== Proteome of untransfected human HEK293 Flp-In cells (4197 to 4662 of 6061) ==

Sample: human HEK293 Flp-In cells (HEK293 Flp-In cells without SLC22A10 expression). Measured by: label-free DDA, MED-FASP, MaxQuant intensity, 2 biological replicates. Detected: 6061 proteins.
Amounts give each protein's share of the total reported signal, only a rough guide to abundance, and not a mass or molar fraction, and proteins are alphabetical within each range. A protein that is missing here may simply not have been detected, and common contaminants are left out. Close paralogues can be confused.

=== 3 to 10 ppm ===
AARSD1 (Alanyl-tRNA editing protein Aarsd1); ABAT (4-aminobutyrate aminotransferase, mitochondrial); ABRAXAS2 (BRISC complex subunit Abraxas 2); ACP2 (Lysosomal acid phosphatase); ACTR6 (Actin-related protein 6); ADAT3 (Probable inactive tRNA-specific adenosine deaminase-like protein 3); ADCY3 (Adenylate cyclase type 3); ADO (2-aminoethanethiol dioxygenase); AFG2B (ATPase family gene 2 protein homolog B); AGO2 (Protein argonaute-2); AGPAT3 (1-acyl-sn-glycerol-3-phosphate acyltransferase gamma); AIG1 (Androgen-induced gene 1 protein); AKAP13 (A-kinase anchor protein 13); AKAP9 (A-kinase anchor protein 9); ANKRD13A/ANKRD13D (Ankyrin repeat domain-containing protein 13A); ANKS1A (Ankyrin repeat and SAM domain-containing protein 1A); AP1G2 (AP-1 complex subunit gamma-like 2); AP1S1 (AP-1 complex subunit sigma-1A); APH1A (Gamma-secretase subunit APH-1A); APLP2 (Amyloid beta precursor like protein 2).
APOE (Apolipoprotein E); ARFGEF1 (Brefeldin A-inhibited guanine nucleotide-exchange protein 1); ARFIP1 (Arfaptin-1); ARHGAP17 (Rho GTPase-activating protein 17); ARHGEF16 (Rho guanine nucleotide exchange factor 16); ARID3B (AT-rich interactive domain-containing protein 3B); ARL15 (ADP-ribosylation factor-like protein 15); ARMC6 (Armadillo repeat-containing protein 6); ASF1B (Histone chaperone ASF1B); ASRGL1 (Isoaspartyl peptidase/L-asparaginase); ASS1 (Argininosuccinate synthase); ATAD5 (ATPase family AAA domain-containing protein 5); ATF2 (Cyclic AMP-dependent transcription factor ATF-2); ATP7A (Copper-transporting ATPase 1); AUH (Methylglutaconyl-CoA hydratase, mitochondrial); B3GLCT (Beta-1,3-glucosyltransferase); BABAM1 (BRISC and BRCA1-A complex member 1); BAG5 (BAG family molecular chaperone regulator 5); BCAS3 (BCAS3 microtubule associated cell migration factor); BCL11A (BCL11 transcription factor A).
BCL7C (B-cell CLL/lymphoma 7 protein family member C); BICD2 (Protein bicaudal D homolog 2); BLOC1S3 (Biogenesis of lysosome-related organelles complex 1 subunit 3); BLTP2 (Bridge-like lipid transfer protein family member 2); BMP2K (BMP-2-inducible protein kinase); BRD9 (Bromodomain-containing protein 9); C12orf57 (Protein C10); C15orf40 (UPF0235 protein C15orf40); C19orf53 (Leydig cell tumor 10 kDa protein homolog); C9orf78 (Splicing factor C9orf78); CABIN1 (Calcineurin-binding protein cabin-1); CALCOCO2 (Calcium-binding and coiled-coil domain-containing protein 2); CAMK2B (Calcium/calmodulin-dependent protein kinase type II subunit beta); CANT1 (Soluble calcium-activated nucleotidase 1); CARD14 (Caspase recruitment domain-containing protein 14); CARMIL1 (F-actin-uncapping protein LRRC16A); CASP7 (Caspase-7); CCDC106 (Coiled-coil domain-containing protein 106); CCDC25 (Coiled-coil domain-containing protein 25); CCNL2 (Cyclin-L2).
CD109 (CD109 antigen); CD320 (CD320 antigen); CDC42BPB (Serine/threonine-protein kinase MRCK beta); CDC45 (Cell division control protein 45 homolog); CDCA2 (Cell division cycle-associated protein 2); CDCA7L (Cell division cycle-associated 7-like protein); CDH1 (Cadherin-1); CDS1 (Phosphatidate cytidylyltransferase 1); CDYL (Chromodomain Y-like protein); CEMIP2 (Cell surface hyaluronidase CEMIP2); CENPH (Centromere protein H); CENPK (Centromere protein K); CENPQ (Centromere protein Q); CENPX (Centromere protein X); CEP55 (Centrosomal protein of 55 kDa); CHPT1 (Cholinephosphotransferase 1); CIP2A (Protein CIP2A); CLASRP (CLK4-associating serine/arginine rich protein); CLEC3B (Tetranectin); CLIP1 (CAP-Gly domain-containing linker protein 1).
CLK4 (Dual specificity protein kinase CLK4); CLP1 (Polyribonucleotide 5'-hydroxyl-kinase Clp1); CLU (Clusterin); CNOT6L/CNOT6 (CCR4-NOT transcription complex subunit 6-like); CNOT7 (CCR4-NOT transcription complex subunit 7); COMMD2 (COMM domain-containing protein 2); COMMD6 (COMM domain-containing protein 6); COQ7 (NADPH-dependent 3-demethoxyubiquinone 3-hydroxylase, mitochondrial); CRCP (DNA-directed RNA polymerase III subunit RPC9); CROCC (Rootletin); CRYZL1 (Quinone oxidoreductase-like protein 1); CUEDC2 (CUE domain-containing protein 2); DCAF8 (DDB1- and CUL4-associated factor 8); DCLK1 (Serine/threonine-protein kinase DCLK1); DCLK3 (Serine/threonine-protein kinase DCLK3); DENND10/DENND10P1 (DENN domain-containing protein 10); DERA (Deoxyribose-phosphate aldolase); DFFB (DNA fragmentation factor subunit beta); DGLUCY (D-glutamate cyclase, mitochondrial); DHODH (Dihydroorotate dehydrogenase (quinone), mitochondrial).
DIP2A (Disco-interacting protein 2 homolog A); DNAJC13 (DnaJ homolog subfamily C member 13); DNAJC17 (DnaJ homolog subfamily C member 17); DNAJC21 (DnaJ homolog subfamily C member 21); DNAJC5 (DnaJ homolog subfamily C member 5); DOCK9 (Dedicator of cytokinesis protein 9); DOP1B (Protein DOP1B); DPAGT1 (UDP-N-acetylglucosamine--dolichyl-phosphate N-acetylglucosaminephosphotransferase); DPCD (Protein DPCD); DPH1 (2-(3-amino-3-carboxypropyl)histidine synthase subunit 1); DPH2 (2-(3-amino-3-carboxypropyl)histidine synthase subunit 2); DPH5 (Diphthine methyl ester synthase); DPP9 (Dipeptidyl peptidase 9); DROSHA (Ribonuclease 3); DUSP3 (Dual specificity protein phosphatase 3); ELL (RNA polymerase II elongation factor ELL); ENDOD1 (Endonuclease domain-containing 1 protein); ENDOG (Endonuclease G, mitochondrial); ENOSF1 (Mitochondrial enolase superfamily member 1); EPB41L5 (Band 4.1-like protein 5).
ERCC1 (DNA excision repair protein ERCC-1); ERCC2 (General transcription and DNA repair factor IIH helicase subunit XPD); ESRRA (Steroid hormone receptor ERR1); EXOC1 (Exocyst complex component 1); EXT1 (Exostosin-1); FAAH (Fatty-acid amide hydrolase 1); FADD (FAS-associated death domain protein); FAM107B (Protein FAM107B); FAM114A2 (Protein FAM114A2); FAM177A1 (Protein FAM177A1); FAM210B (Protein FAM210B, mitochondrial); FAM234A (Protein FAM234A); FAM98C (Protein FAM98C); FARS2 (Phenylalanine--tRNA ligase, mitochondrial); FBXO17 (F-box only protein 17); FBXO28 (F-box only protein 28); FBXO30 (F-box only protein 30); FBXO38 (F-box only protein 38); FKRP (Ribitol 5-phosphate transferase FKRP); FLYWCH1 (FLYWCH-type zinc finger-containing protein 1).
FMNL2 (Formin-like protein 2); FOCAD (Focadhesin); FOXK1 (Forkhead box protein K1); FOXRED1 (FAD-dependent oxidoreductase domain-containing protein 1); FSTL1 (Follistatin-related protein 1); G6PC3 (Glucose-6-phosphatase 3); GAK (Cyclin-G-associated kinase); GALE (UDP-glucose 4-epimerase); GALK2 (N-acetylgalactosamine kinase); GAMT (Guanidinoacetate N-methyltransferase); GEMIN6 (Gem-associated protein 6); GEMIN8 (Gem-associated protein 8); GFUS (GDP-L-fucose synthase); GGT7 (Glutathione hydrolase 7); GHDC (GH3 domain-containing protein); GINS1 (DNA replication complex GINS protein PSF1); GINS2 (DNA replication complex GINS protein PSF2); GIT1 (ARF GTPase-activating protein GIT1); GJA1 (Gap junction alpha-1 protein); GLB1L2 (Beta-galactosidase-1-like protein 2).
GLCE (D-glucuronyl C5-epimerase); GNB1L (Guanine nucleotide-binding protein subunit beta-like protein 1); GPATCH1 (G patch domain-containing protein 1); GPM6A (Neuronal membrane glycoprotein M6-a); GPN1 (GPN-loop GTPase 1); GPR107 (Protein GPR107); GSK3B (Glycogen synthase kinase-3 beta); GTF2H2C/GTF2H2 (General transcription factor IIH subunit 2-like protein); GUF1 (Translation factor GUF1, mitochondrial); HAUS4 (HAUS augmin-like complex subunit 4); HAUS5 (HAUS augmin-like complex subunit 5); HEATR6 (HEAT repeat-containing protein 6); HELZ (Probable helicase with zinc finger domain); HIKESHI (Protein Hikeshi); HIP1R (Huntingtin-interacting protein 1-related protein); HIRA (Protein HIRA); HLA-B (HLA class I histocompatibility antigen, B alpha chain); HLA-DQB1 (HLA class II histocompatibility antigen, DQ beta 1 chain); HOXB9 (Homeobox protein Hox-B9); HPF1 (Histone PARylation factor 1).
HS1BP3 (HCLS1-binding protein 3); HSPA12A (Heat shock 70 kDa protein 12A); HSPA1L (Heat shock 70 kDa protein 1-like); HSPG2 (Basement membrane-specific heparan sulfate proteoglycan core protein); HYCC1 (Hyccin); HYDIN (Hydrocephalus-inducing protein homolog); IGSF8 (Immunoglobulin superfamily member 8); INO80 (Chromatin-remodeling ATPase INO80); INTS8 (Integrator complex subunit 8); IRAK1 (Interleukin-1 receptor-associated kinase 1); IRF3 (Interferon regulatory factor 3); ITGA4 (Integrin alpha-4); ITGB5 (Integrin beta-5); ITPRID2 (Protein ITPRID2); IVNS1ABP (Influenza virus NS1A-binding protein); KATNA1 (Katanin p60 ATPase-containing subunit A1); KATNB1 (Katanin p80 WD40 repeat-containing subunit B1); KCT2 (Keratinocyte-associated transmembrane protein 2); KCTD15 (BTB/POZ domain-containing protein KCTD15); KCTD5 (BTB/POZ domain-containing protein KCTD5).
KDELR1 (ER lumen protein-retaining receptor 1); KDM5B (Lysine-specific demethylase 5B); KIF18B (Kinesin-like protein KIF18B); KIF21A (Kinesin-like protein KIF21A); KLC4 (Kinesin light chain 4); KLHL15 (Kelch-like protein 15); KTI12 (Protein KTI12 homolog); LAGE3 (EKC/KEOPS complex subunit LAGE3); LAMB2 (Laminin subunit beta-2); LIMS1 (LIM and senescent cell antigen-like-containing domain protein 1); LIPA (Lysosomal acid lipase/cholesteryl ester hydrolase); LMO7 (LIM domain only protein 7); LRRC57 (Leucine-rich repeat-containing protein 57); LRRC8D (Volume-regulated anion channel subunit LRRC8D); LUZP1 (Leucine zipper protein 1); LZTFL1 (Leucine zipper transcription factor-like protein 1); LZTS2 (Leucine zipper putative tumor suppressor 2); MALSU1 (Mitochondrial assembly of ribosomal large subunit protein 1); MANBAL (Protein MANBAL); MAP2K4 (Dual specificity mitogen-activated protein kinase kinase 4).
MAP7D1 (MAP7 domain-containing protein 1); MAPK1IP1L (MAPK-interacting and spindle-stabilizing protein-like); MARK3 (MAP/microtubule affinity-regulating kinase 3); MBOAT2 (Membrane-bound glycerophospholipid O-acyltransferase 2); MED12 (Mediator of RNA polymerase II transcription subunit 12); MED16 (Mediator of RNA polymerase II transcription subunit 16); MED18 (Mediator of RNA polymerase II transcription subunit 18); MED27 (Mediator of RNA polymerase II transcription subunit 27); MED30 (Mediator of RNA polymerase II transcription subunit 30); METTL16 (RNA N(6)-adenosine-methyltransferase METTL16); MFGE8 (Lactadherin); MFSD10 (Major facilitator superfamily domain-containing protein 10); MGAT1 (Alpha-1,3-mannosyl-glycoprotein 2-beta-N-acetylglucosaminyltransferase); MGMT (Methylated-DNA--protein-cysteine methyltransferase); MGRN1 (E3 ubiquitin-protein ligase MGRN1); MIF4GD (MIF4G domain-containing protein); MIS18A (Protein Mis18-alpha); MLH1 (DNA mismatch repair protein Mlh1); MMS22L (Protein MMS22-like); MOCS2 (Molybdopterin synthase catalytic subunit).
MPP1 (55 kDa erythrocyte membrane protein); MPP7 (MAGUK p55 subfamily member 7); MRFAP1 (MORF4 family-associated protein 1); MRM1 (rRNA methyltransferase 1, mitochondrial); MRPS21 (Small ribosomal subunit protein bS21m); MSL1 (Male-specific lethal 1 homolog); MSTO1 (Protein misato homolog 1); MT-ND3 (NADH-ubiquinone oxidoreductase chain 3); MT-ND4 (NADH-ubiquinone oxidoreductase chain 4); NAA20 (N-alpha-acetyltransferase 20); NAA35 (N-alpha-acetyltransferase 35, NatC auxiliary subunit); NAA40 (N-alpha-acetyltransferase 40); NABP2 (SOSS complex subunit B1); NACC1 (Nucleus accumbens-associated protein 1); NAF1 (H/ACA ribonucleoprotein complex non-core subunit NAF1); NAGA (Alpha-N-acetylgalactosaminidase); NBEAL1 (Neurobeachin-like protein 1); NCAPG2 (Condensin-2 complex subunit G2); NCAPH2 (Condensin-2 complex subunit H2); NCR3LG1 (Natural cytotoxicity triggering receptor 3 ligand 1).
NCS1 (Neuronal calcium sensor 1); NDRG2 (Protein NDRG2); NDUFB2 (NADH dehydrogenase [ubiquinone] 1 beta subcomplex subunit 2, mitochondrial); NECAP1 (Adaptin ear-binding coat-associated protein 1); NECAP2 (Adaptin ear-binding coat-associated protein 2); NEURL4 (Neuralized-like protein 4); NFIC (Nuclear factor 1 C-type); NFRKB (Nuclear factor related to kappa-B-binding protein); NGLY1 (Peptide-N(4)-(N-acetyl-beta-glucosaminyl)asparagine amidase); NR1I3 (Nuclear receptor subfamily 1 group I member 3); NRDE2 (Nuclear exosome regulator NRDE2); NRP1 (Neuropilin-1); NSMCE1 (Non-structural maintenance of chromosomes element 1 homolog); NT5C2 (Cytosolic purine 5'-nucleotidase); NUBPL (Iron-sulfur cluster transfer protein NUBPL); NUDT12 (NAD-capped RNA hydrolase NUDT12); NUDT9 (ADP-ribose pyrophosphatase, mitochondrial); NUF2 (Kinetochore protein Nuf2); NUMB (Protein numb homolog); OGFOD3 (2-oxoglutarate and iron-dependent oxygenase domain-containing protein 3).
OSGEPL1 (tRNA N6-adenosine threonylcarbamoyltransferase, mitochondrial); OTULINL (Inactive ubiquitin thioesterase OTULINL); PALM (Paralemmin-1); PARG (Poly(ADP-ribose) glycohydrolase); PDLIM7 (PDZ and LIM domain protein 7); PDSS2 (All trans-polyprenyl-diphosphate synthase PDSS2); PDZD11 (PDZ domain-containing protein 11); PEAK1 (Inactive tyrosine-protein kinase PEAK1); PEX16 (Peroxisomal membrane protein PEX16); PGS1 (CDP-diacylglycerol--glycerol-3-phosphate 3-phosphatidyltransferase, mitochondrial); PHF10 (PHD finger protein 10); PIAS1 (E3 SUMO-protein ligase PIAS1); PIH1D1 (PIH1 domain-containing protein 1); PIK3C2A (Phosphatidylinositol 4-phosphate 3-kinase C2 domain-containing subunit alpha); PIP4K2B (Phosphatidylinositol 5-phosphate 4-kinase type-2 beta); PLEKHA5 (Pleckstrin homology domain-containing family A member 5); PLPP6 (Polyisoprenoid diphosphate/phosphate phosphohydrolase PLPP6); PMF1 (Polyamine-modulated factor 1); PMM2 (Phosphomannomutase 2); PODXL2 (Podocalyxin-like protein 2).
POLB (DNA polymerase beta); POLD3 (DNA polymerase delta subunit 3); POLE2 (DNA polymerase epsilon subunit 2); POLR2I (DNA-directed RNA polymerase II subunit RPB9); POP4 (Ribonuclease P protein subunit p29); PPIP5K2 (Inositol hexakisphosphate and diphosphoinositol-pentakisphosphate kinase 2); PPM1A (Protein phosphatase 1A); PPP4R1 (Serine/threonine-protein phosphatase 4 regulatory subunit 1); PRKACB (cAMP-dependent protein kinase catalytic subunit beta); PRKCB (Protein kinase C beta type); PRPF18 (Pre-mRNA-splicing factor 18); PSME3IP1 (PSME3-interacting protein); PTGR2 (Prostaglandin reductase 2); PTP4A2 (Protein tyrosine phosphatase type IVA 2); PTPN2 (Tyrosine-protein phosphatase non-receptor type 2); PTPRA (Receptor-type tyrosine-protein phosphatase alpha); PUDP (Pseudouridine-5'-phosphatase); PUM2 (Pumilio homolog 2); PWWP2A (PWWP domain-containing protein 2A); RAB11FIP5 (Rab11 family-interacting protein 5).
RAB3B (Ras-related protein Rab-3B); RAB8B (Ras-related protein Rab-8B); RABEP1 (Rab GTPase-binding effector protein 1); RABGGTB (Geranylgeranyl transferase type-2 subunit beta); RABIF (Guanine nucleotide exchange factor MSS4); RAD51 (DNA repair protein RAD51 homolog 1); RAP1GDS1 (Rap1 GTPase-GDP dissociation stimulator 1); RAPGEF3 (Rap guanine nucleotide exchange factor 3); RARS2 (Probable arginine--tRNA ligase, mitochondrial); RASAL2 (Ras GTPase-activating protein nGAP); RBFA (Putative ribosome-binding factor A, mitochondrial); RBM20 (RNA-binding protein 20); RBM7 (RNA-binding protein 7); RBMX2 (RNA-binding motif protein, X-linked 2); RBMXL1 (RNA binding motif protein, X-linked-like-1); RFK (Riboflavin kinase); RIMOC1 (RAB7A-interacting MON1-CCZ1 complex subunit 1); RIOK1 (Serine/threonine-protein kinase RIO1); RIOX2 (Ribosomal oxygenase 2); RLF (Zinc finger protein Rlf).
RLIG1 (RNA ligase 1); RNF113A (E3 ubiquitin-protein ligase RNF113A); RNF139 (E3 ubiquitin-protein ligase RNF139); RNGTT (mRNA-capping enzyme); RNPC3 (RNA-binding region-containing protein 3); ROCK1 (Rho-associated protein kinase 1); RPIA (Ribose-5-phosphate isomerase); RSBN1 (Lysine-specific demethylase 9); RSPRY1 (RING finger and SPRY domain-containing protein 1); RUFY1 (RUN and FYVE domain-containing protein 1); RYBP (RING1 and YY1-binding protein); SAC3D1 (SAC3 domain-containing protein 1); SACS (Sacsin); SATB1 (DNA-binding protein SATB1); SATB2 (DNA-binding protein SATB2); SCOC (Short coiled-coil protein); SCYL1 (N-terminal kinase-like protein); SDC1 (Syndecan-1); SDHAF1 (Succinate dehydrogenase assembly factor 1, mitochondrial); SEC11C (Signal peptidase complex catalytic subunit SEC11C).
SENP2 (Sentrin-specific protease 2); SEPTIN3 (Neuronal-specific septin-3); SERINC1 (Serine incorporator 1); SETDB1 (Histone-lysine N-methyltransferase SETDB1); SH3BGRL3 (SH3 domain-binding glutamic acid-rich-like protein 3); SH3GLB2 (Endophilin-B2); SIRT2 (NAD-dependent protein deacetylase sirtuin-2); SIRT3 (NAD-dependent protein deacetylase sirtuin-3, mitochondrial); SLBP (Histone RNA hairpin-binding protein); SLC12A7 (Solute carrier family 12 member 7); SLC15A4 (Solute carrier family 15 member 4); SLC39A10 (Zinc transporter ZIP10); SLC5A3 (Sodium/myo-inositol cotransporter); SLC7A6 (Y+L amino acid transporter 2); SLIT2 (Slit homolog 2 protein); SLMAP (Sarcolemmal membrane-associated protein); SMAP1 (Stromal membrane-associated protein 1); SMAP2 (Stromal membrane-associated protein 2); SMG9 (Nonsense-mediated mRNA decay factor SMG9); SMIM13 (Small integral membrane protein 13).
SMPD2 (Sphingomyelin phosphodiesterase 2); SNX4 (Sorting nexin-4); SP3 (Transcription factor Sp3); SPG7 (Mitochondrial inner membrane m-AAA protease component paraplegin); SRA1 (Steroid receptor RNA activator 1); SRC (Proto-oncogene tyrosine-protein kinase Src); SRFBP1 (Serum response factor-binding protein 1); SRGAP2 (SLIT-ROBO Rho GTPase-activating protein 2); SRSF8 (Serine/arginine-rich splicing factor 8); STAG1 (Cohesin subunit SA-1); STAT5B/STAT5A (Signal transducer and activator of transcription 5B); STAU2 (Double-stranded RNA-binding protein Staufen homolog 2); STXBP1 (Syntaxin-binding protein 1); SYNGR1 (Synaptogyrin-1); TAB1 (TGF-beta-activated kinase 1 and MAP3K7-binding protein 1); TAF12 (Transcription initiation factor TFIID subunit 12); TAOK1 (Serine/threonine-protein kinase TAO1); TAOK2 (Serine/threonine-protein kinase TAO2); TARBP2 (RISC-loading complex subunit TARBP2); TARS3 (Threonine--tRNA ligase 2, cytoplasmic).
TAX1BP3 (Tax1-binding protein 3); TFB2M (Dimethyladenosine transferase 2, mitochondrial); TFDP1 (Transcription factor Dp-1); TGOLN2 (Trans-Golgi network integral membrane protein 2); TICRR (Treslin); TIMM10B (Mitochondrial import inner membrane translocase subunit Tim10 B); TIPIN (TIMELESS-interacting protein); TLK2 (Serine/threonine-protein kinase tousled-like 2); TMEM161A (Transmembrane protein 161A); TMEM179B (Transmembrane protein 179B); TMEM208 (Transmembrane protein 208); TMEM94 (Transmembrane protein 94); TNKS1BP1 (182 kDa tankyrase-1-binding protein); TOM1 (Target of Myb1 membrane trafficking protein); TPMT (Thiopurine S-methyltransferase); TRAPPC4 (Trafficking protein particle complex subunit 4); TRAPPC6B (Trafficking protein particle complex subunit 6B); TRIO (Triple functional domain protein); TRIP11 (Thyroid receptor-interacting protein 11); TRIP4 (Activating signal cointegrator 1).
TRMT11 (tRNA (guanine(10)-N(2))-methyltransferase TRMT11); TRMU (Mitochondrial tRNA-specific 2-thiouridylase 1); TSEN34 (tRNA-splicing endonuclease subunit Sen34); TSR2 (Pre-rRNA-processing protein TSR2 homolog); UBE2A (Ubiquitin-conjugating enzyme E2 A); UBE2C (Ubiquitin-conjugating enzyme E2 C); UBE2D1 (Ubiquitin-conjugating enzyme E2 D1); UBE2Q1 (Ubiquitin-conjugating enzyme E2 Q1); UBL4A (Ubiquitin-like protein 4A); UBXN6 (UBX domain-containing protein 6); UHRF2 (E3 ubiquitin-protein ligase UHRF2); UIMC1 (BRCA1-A complex subunit RAP80); UQCC4 (Ubiquinol-cytochrome c reductase complex assembly factor 4); USP13 (Ubiquitin carboxyl-terminal hydrolase 13); USP22/USP27X (Ubiquitin carboxyl-terminal hydrolase 22); USP33 (Ubiquitin carboxyl-terminal hydrolase 33); USP47 (Ubiquitin carboxyl-terminal hydrolase 47); VPS26C (Vacuolar protein sorting-associated protein 26C); VPS4A (Vacuolar protein sorting-associated protein 4A); VPS52 (Vacuolar protein sorting-associated protein 52 homolog).
VRK3 (Serine/threonine-protein kinase VRK3); WDR4 (tRNA (guanine-N(7)-)-methyltransferase non-catalytic subunit WDR4); WDR41 (WD repeat-containing protein 41); WDR45B (WD repeat domain phosphoinositide-interacting protein 3); WDR54 (WD repeat-containing protein 54); WRAP53 (Telomerase Cajal body protein 1); XRCC4 (DNA repair protein XRCC4); YIPF6 (Protein YIPF6); YJU2 (Splicing factor YJU2); YTHDF3 (YTH domain-containing family protein 3); ZC3H7B (Zinc finger CCCH domain-containing protein 7B); ZC3H8 (Zinc finger CCCH domain-containing protein 8); ZCCHC17 (Zinc finger CCHC domain-containing protein 17); ZDHHC3 (Palmitoyltransferase ZDHHC3); ZFC3H1 (Zinc finger C3H1 domain-containing protein); ZFHX4 (Zinc finger homeobox protein 4); ZFYVE16 (Zinc finger FYVE domain-containing protein 16); ZNF106 (Zinc finger protein 106); ZNF148 (Zinc finger protein 148); ZNF385A (Zinc finger protein 385A).
ZNF629 (Zinc finger protein 629); ZNF746 (Zinc finger protein 746); ZNF771 (Zinc finger protein 771); ZWILCH (Protein zwilch homolog); ZYG11B (Protein zyg-11 homolog B); ZZEF1 (Zinc finger ZZ-type and EF-hand domain-containing protein 1).